MTX1 Metaxin 1, Canis lupus

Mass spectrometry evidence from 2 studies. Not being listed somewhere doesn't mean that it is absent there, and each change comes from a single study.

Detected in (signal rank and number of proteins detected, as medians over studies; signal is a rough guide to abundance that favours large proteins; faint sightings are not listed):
- endothelial colony-forming cells; no. 3000 of 7200 (1 study)

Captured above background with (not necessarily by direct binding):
- claudin 10b pull-down vs GFP alone, in anti-GFP pull-downs from MDCK-C7 cells expressing tagged human claudins or GFP: 2.8× (n=4)
- claudin 12 pull-down vs GFP alone, in anti-GFP pull-downs from MDCK-C7 cells expressing tagged human claudins or GFP: 2.4× (n=4)
- claudin 18.1 pull-down vs GFP alone, in anti-GFP pull-downs from MDCK-C7 cells expressing tagged human claudins or GFP: 2.2× (n=4)
- claudin 18.2 pull-down vs GFP alone, in anti-GFP pull-downs from MDCK-C7 cells expressing tagged human claudins or GFP: 2.1× (n=4)